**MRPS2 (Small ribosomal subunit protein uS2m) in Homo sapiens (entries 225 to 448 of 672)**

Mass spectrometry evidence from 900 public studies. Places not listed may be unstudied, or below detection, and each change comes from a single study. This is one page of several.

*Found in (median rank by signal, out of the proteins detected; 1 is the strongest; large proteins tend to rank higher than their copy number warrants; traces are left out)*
• Huh1 cells [#2200 of 5900 (2 studies, 2000 to 2300)]
• iPSC-derived dopaminergic neurons [#2700 of 8800 (1 study)]
• Calu-3 cells (Homo sapiens with Severe acute respiratory syndrome coronavirus 2) [#2500 of 7400 (4 studies, 2200 to 3000)]
• 22Rv1 cells [#2100 of 5200 (7 studies, 1000 to 2500)]
• left atrium [#2100 of 5300 (1 study)]
• HD-MB03 cells [#1900 of 4300 (2 studies, 1500 to 2300)]
• amniotic fluid cells [#1500 of 2700 (1 study)]
• CaOV3 cells [#2100 of 5000 (1 study)]
• interventricular septum [#2100 of 5400 (1 study)]
• KCNR cells [#2700 of 8700 (1 study)]
• podocytes [#1600 of 2900 (1 study)]
• cardiac endothelial cells [#2700 of 8400 (1 study)]
• PSN1 cells [#2800 of 8900 (1 study)]
• HT-1080 cells [#2100 of 5000 (5 studies, 1700 to 2600)]
• NIH:OVCAR-3 cells [#2100 of 4900 (1 study)]
• OCI-AML2 cells [#2100 of 5200 (2 studies, 2000 to 2300)]
• Ishikawa cells [#2400 of 6800 (1 study)]
• 293T cells [#2200 of 5400 (2 studies, 1800 to 2500)]
• Panc 10.05 cells [#2200 of 5500 (1 study)]
• SCaBER cells [#2200 of 5400 (1 study)]
• JeKo-1 cells [#2200 of 5500 (1 study)]
• colon cancer cells [#2300 of 6100 (1 study)]
• SK-N-SH cells [#1700 of 3300 (1 study)]
• MDA-MB-468 cells [#2200 of 5600 (5 studies, 2000 to 3000)]
• OCI-AML3 cells [#2100 of 5200 (2 studies, 2000 to 2300)]
• Mast97 cells [#2800 of 8700 (1 study)]
• MIA PaCa-2 cells [#2300 of 6100 (9 studies, middle half 2200 to 2900)]
• iPSC-derived macrophages [#2200 of 5300 (3 studies, 1700 to 3000)]
• kidney tubular epithelial cells [#2900 of 9200 (1 study)]
• liver endothelial cells [#2800 of 8400 (1 study)]
• SK-N-BE(2)-C cells [#2100 of 4700 (1 study)]
• CD4+ T cells [#2600 of 7700 (2 studies, 1300 to 4000)]
• EBC-1 cells [#2500 of 7100 (1 study)]
• AML cells [#2300 of 5800 (4 studies, 2200 to 2900)]
• SK-MEL-28 cells [#2500 of 7000 (2 studies, 1800 to 3200)]
• RPE1 cells [#2000 of 4300 (2 studies, 1900 to 2100)]
• LX-2 cells [#2600 of 7300 (2 studies, 2100 to 3100)]
• stem cell-derived islets [#2100 of 4700 (1 study)]
• HCC1937 cells [#1900 of 4100 (1 study)]
• PC-3 and PC-3M cells [#1600 of 2600 (1 study)]
• enteroids [#2400 of 6300 (1 study)]
• peripheral blood AML blasts [#2300 of 5500 (1 study)]
• patient-derived glioblastoma cells [#1900 of 4100 (1 study)]
• A431/CCKBR cells [#1800 of 3500 (1 study)]
• UT-7 cells [#2300 of 5900 (1 study)]
• OKF6/TERT1 cells [#2000 of 4100 (1 study)]
• RT-112 cells [#1500 of 2600 (1 study)]
• AML blasts [#2300 of 5800 (2 studies, 1300 to 3300)]
• mesenchymal stem cells [#2500 of 6800 (3 studies, 1500 to 4000)]
• UM-UC-3 cells [#2200 of 5200 (1 study)]
• 1321N1 cells [#3200 of 11000 (1 study)]
• GSC456 glioblastoma stem cells [#2600 of 7000 (1 study)]
• Mono-Mac-6 cells [#2400 of 6000 (1 study)]
• kidney cortex [#2100 of 4600 (2 studies, 2000 to 2200)]
• MM.1S cells [#2300 of 5600 (8 studies, middle half 2200 to 2500)]
• aortic endothelial cells [#2400 of 6100 (2 studies, 2400 to 2500)]
• thoracic aorta [#2500 of 6800 (1 study)]
• heart [#2000 of 4300 (2 studies, 1500 to 2500)]
• HPAF-II cells [#1800 of 3400 (2 studies, 1100 to 2500)]
• SaOS-2 cells [#2300 of 5400 (2 studies, 1200 to 3300)]
• naive pluripotent stem cells [#2000 of 4300 (1 study)]
• CHME3 cells [#1900 of 3800 (1 study)]
• Caco-2 cells (Homo sapiens with Severe acute respiratory syndrome coronavirus 2) [#2200 of 5100 (4 studies, 1500 to 3300)]
• HBLAK cells [#1500 of 2400 (1 study)]
• blood outgrowth endothelial cells [#2900 of 8300 (1 study)]
• THP-1 cells [#2400 of 5900 (12 studies, middle half 2200 to 2700)]
• mobilized peripheral blood CD34+ cells [#2900 of 8300 (1 study)]
• THP-1 cells (Homo sapiens with Semliki Forest virus) [#2200 of 4900 (1 study)]
• VM-Cub-1 cells [#1500 of 2400 (1 study)]
• HCT-15 cells [#2400 of 5900 (2 studies, 1700 to 3100)]
• SK-N-SH cells (Homo sapiens with Japanese encephalitis virus) [#1800 of 3200 (1 study)]
• N/TERT keratinocytes [#2200 of 4700 (1 study)]
• Caco-2 cells [#2300 of 5200 (3 studies, 1500 to 3200)]
• AGS cells [#2300 of 5300 (3 studies, 2100 to 2400)]
• Flp-In 293 cells [#2800 of 7700 (1 study)]
• leukemic stem/progenitor cells [#2800 of 7800 (1 study)]
• SK-N-BE(2) cells (Homo sapiens with Human alphaherpesvirus 3) [#2400 of 5600 (1 study)]
• H9 embryonic stem cells [#2200 of 4600 (1 study)]
• THP-1 macrophages [#2400 of 5500 (5 studies, 1800 to 4800)]
• neural progenitor cells [#2700 of 7300 (3 studies, 1600 to 3100)]
• MUTZ-3 cells [#2100 of 4200 (1 study)]
• D283 Med cells [#3100 of 9600 (1 study)]
• SK-N-SH cells (Homo sapiens with West Nile virus) [#1800 of 3200 (1 study)]
• OMM2.5 cells [#1900 of 3400 (1 study)]
• A375 cells [#2500 of 6000 (12 studies, middle half 2000 to 2800)]
• endothelial colony forming cells [#3000 of 8300 (1 study)]
• Flp-In T-REx 293 cells [#3000 of 8300 (1 study)]
• KM12L4a cells [#2400 of 5600 (1 study)]
• colorectal tumor [#2300 of 5100 (4 studies, 1700 to 2900)]
• LS1034 cells [#2900 of 7900 (1 study)]
• MAST109 cells [#3000 of 8700 (1 study)]
• MelJuSo cells [#2300 of 5000 (2 studies, 1900 to 2800)]
• RCC4 cells [#2600 of 6300 (1 study)]
• Expi293F cells [#1900 of 3400 (1 study)]
• HEL92.1.7 cells [#2500 of 5800 (1 study)]
• microglia [#2800 of 7200 (1 study)]
• hESC-derived organoids [#2800 of 7200 (1 study)]
• SW1990 cells [#2800 of 7000 (1 study)]
• CD8+ CAR-T cells [#2600 of 6400 (1 study)]
• TEX cells [#2700 of 6800 (1 study)]
• LN-229 cells [#1800 of 2900 (1 study)]
• organotypic epidermis [#2700 of 6700 (1 study)]
• T2 cells [#2300 of 4700 (1 study)]
• differentiated neurons [#1900 of 3200 (1 study)]
• SEM cells [#3000 of 8100 (1 study)]
• urothelial tumor cells [#2000 of 3700 (1 study)]
• HepaRG cells [#1600 of 2400 (1 study)]
• HepAD38 cells [#2200 of 4400 (1 study)]
• HFF-1 cells (Homo sapiens with Human betaherpesvirus 5) [#2400 of 5100 (1 study)]
• NB4 cells [#2300 of 4900 (2 studies, 2100 to 2600)]
• LP-1 cells [#3000 of 8100 (1 study)]
• CD8+ T cells [#1800 of 2900 (1 study)]
• breast tumor [#2300 of 4700 (4 studies, 1800 to 3300)]
• diffuse intrinsic pontine glioma cells [#1900 of 3300 (1 study)]
• pancreatic β-like cell spheroids [#1600 of 2400 (1 study)]
• KMS-34 cells [#2300 of 4700 (1 study)]
• iPSC-derived microglia [#2800 of 6700 (2 studies, 2100 to 3500)]
• PNT1A cells [#2500 of 5300 (1 study)]
• adipose-derived stem cells [#1900 of 3100 (1 study)]
• SK-OV-3 cells [#2400 of 4900 (2 studies, 1900 to 2800)]
• patient-derived tumoroids [#2800 of 6600 (1 study)]
• LGG275 astrocytoma cells [#2500 of 5300 (1 study)]
• SNU-387 cells [#2700 of 6300 (2 studies, 2300 to 3100)]
• cardiac organoids [#2500 of 5200 (2 studies, 2200 to 2700)]
• iPSC-derived midbrain dopaminergic neurons [#2800 of 6800 (2 studies, 2200 to 3400)]
• granulosa cells [#2300 of 4600 (1 study)]
• iPSC-derived neurons [#2800 of 6900 (3 studies, 2000 to 3000)]
• HaCaT cells (Homo sapiens with Human alphaherpesvirus 1) [#2600 of 5800 (1 study)]
• esophagus [#2600 of 5900 (2 studies, 1400 to 3900)]
• cholangiocytes [#3000 of 7500 (1 study)]
• SW1710 cells [#1700 of 2500 (1 study)]
• TT cells [#3100 of 8100 (1 study)]
• DLD-1 cells [#2600 of 5600 (6 studies, 2200 to 3700)]
• endometrium [#2200 of 4000 (1 study)]
• A-498 cells [#2500 of 5300 (2 studies, 2300 to 2800)]
• HUVEC-CS cells [#2700 of 5900 (1 study)]
• epidermal keratinocytes [#2000 of 3400 (2 studies, 1900 to 2100)]
• SKOV3-IP1 cells [#2700 of 6300 (1 study)]
• EGI-1 cells [#2600 of 5800 (1 study)]
• skin [#2400 of 4700 (1 study)]
• OCI-Ly1 cells [#3100 of 7900 (1 study)]
• Caki-1 cells [#1800 of 2800 (2 studies, 1500 to 2100)]
• acute myeloid leukemia cells [#2300 of 4300 (1 study)]
• exocrine pancreas parenchyma [#2700 of 5900 (1 study)]
• fibroblasts [#2900 of 7000 (4 studies, 1000 to 3800)]
• SW480 and SW620 cells [#2100 of 3700 (1 study)]
• adrenal gland [#2800 of 6300 (3 studies, 1900 to 3400)]
• right atrium [#2500 of 5200 (2 studies, 2100 to 2900)]
• AC16 cells [#2800 of 6500 (2 studies, 2500 to 3100)]
• coronary artery smooth muscle cells [#2200 of 4000 (1 study)]
• 92-1 cells [#1900 of 2900 (1 study)]
• nasal epithelium ALI culture [#2300 of 4300 (1 study)]
• A1847 cells [#2300 of 4400 (1 study)]
• ovarian tumor [#3000 of 7300 (3 studies, 2500 to 3300)]
• iPSC-derived cardiomyocyte differentiation culture [#2300 of 4400 (1 study)]
• pancreas [#2800 of 6200 (3 studies, 2300 to 3000)]
• LS174T cells [#2700 of 6000 (1 study)]
• stem cell-derived cerebral organoids [#2600 of 5600 (1 study)]
• iPSC-derived podocytes [#2100 of 3400 (1 study)]
• liver metastasis [#3000 of 7000 (1 study)]
• vertebra [#2700 of 5700 (1 study)]
• GAMG cells [#3000 of 7000 (2 studies, 2600 to 3300)]
• Huh7 xenograft tumor (Homo sapiens with Mus musculus) [#2400 of 4400 (1 study)]
• kidney [#2300 of 4200 (4 studies, 1400 to 2500)]
• monocyte-derived macrophages [#2700 of 5700 (5 studies, 900 to 3200)]
• skull [#2300 of 4200 (2 studies, 1500 to 3200)]
• HPNE cells [#2500 of 4900 (1 study)]
• lung [#3400 of 8800 (3 studies, 3100 to 4000)]
• induced neurons [#3100 of 7600 (3 studies, 1200 to 3400)]
• bone marrow mesenchymal stromal cells [#2500 of 4800 (2 studies, 2000 to 3000)]
• AMO-1 cells [#2600 of 5300 (1 study)]
• ACHN cells [#2100 of 3400 (1 study)]
• MCF7 and T47D cells [#3100 of 7400 (1 study)]
• medulloblastoma [#3200 of 7700 (2 studies, 1600 to 4800)]
• Ewing sarcoma xenograft tumors (Homo sapiens with Mus musculus) [#2700 of 5600 (1 study)]
• brain microvascular endothelial cells [#2600 of 5300 (3 studies, 2200 to 2900)]
• mammary xenograft tumor (Homo sapiens with Mus musculus) [#3300 of 8100 (1 study)]
• pancreatic ductal adenocarcinoma xenograft (Homo sapiens with Mus musculus) [#1900 of 2800 (1 study)]
• ABC-1 cells [#2100 of 3300 (1 study)]
• H4 neuroglioma cells [#2100 of 3500 (1 study)]
• MOLT-4 cells [#2700 of 5600 (2 studies, 2200 to 3200)]
• Capan-2 cells [#2600 of 4900 (1 study)]
• colon [#2400 of 4400 (3 studies, 1800 to 2900)]
• JSQ-3 cells [#2100 of 3300 (1 study)]
• glioblastoma cells [#3000 of 6800 (4 studies, 1700 to 5200)]
• Burkitt lymphoma tumor [#2600 of 4900 (1 study)]
• nasal epithelium ALI culture (Homo sapiens with Severe acute respiratory syndrome coronavirus 2) [#2400 of 4300 (1 study)]
• RPTEC/TERT1 cells [#2300 of 4000 (1 study)]
• NCI-H2030 cells [#2800 of 5600 (2 studies, 2200 to 3300)]
• MDA-MB-415 cells [#2300 of 4000 (1 study)]
• anterior lens capsule [#2700 of 5500 (1 study)]
• cerebral organoids [#2700 of 5400 (3 studies, 2400 to 5400)]
• OE19 cells [#2100 of 3200 (1 study)]
• prostate cancer organoids [#3100 of 7100 (1 study)]
• MFM223 and MDA-MB-231 cells [#3100 of 6900 (1 study)]
• foreskin fibroblasts [#2600 of 4900 (2 studies, 1300 to 4000)]
• meninges [#2100 of 3100 (1 study)]
• SK-HEP-1 cells [#2300 of 3600 (1 study)]
• HMy2.C1R cells [#3300 of 7700 (1 study)]
• kidney tubules [#2700 of 5000 (1 study)]
• fibroblasts (Homo sapiens with Human betaherpesvirus 5) [#3100 of 6900 (1 study)]
• iPSC-derived neural cells [#3500 of 8300 (1 study)]
• intestinal organoid monolayers (Homo sapiens with microbial community) [#3100 of 6300 (1 study)]
• WPMY-1 cells [#2100 of 3100 (1 study)]
• U937 cells [#3000 of 5800 (5 studies, 2100 to 3100)]
• luminal progenitor cells [#3000 of 5800 (1 study)]
• Caki-2 cells [#2200 of 3300 (1 study)]
• Purkinje cells [#2300 of 3400 (1 study)]
• 143B cells [#2600 of 4500 (1 study)]
• low-grade serous ovarian carcinoma cell lines [#2900 of 5500 (1 study)]
• BT-549 cells [#3000 of 5900 (4 studies, 2400 to 3300)]
• peripheral blood leukemia cells [#3000 of 5600 (3 studies, 2000 to 3000)]
• 451Lu cells [#2500 of 4000 (1 study)]
• WaGa cells (Homo sapiens with Merkel cell polyomavirus) [#2600 of 4200 (1 study)]
• 1BR3-hTERT cells [#3400 of 7400 (1 study)]
• HBEC3-KT cells [#2700 of 4600 (1 study)]
• bronchial epithelial cells [#2700 of 4600 (2 studies, 2300 to 3100)]
• ARPE-19 cells [#3200 of 6600 (2 studies, 2800 to 3600)]
• SNU-423 cells [#3200 of 6600 (1 study)]
• cultured breast cell line [#3300 of 6900 (1 study)]
• cerebral cortex [#3000 of 5500 (1 study)]
• AsPC-1 cells [#2900 of 5300 (2 studies, 2600 to 3300)]
• dermal fibroblasts [#3100 of 5800 (6 studies, 1100 to 4500)]
• embryoid bodies [#3400 of 7200 (1 study)]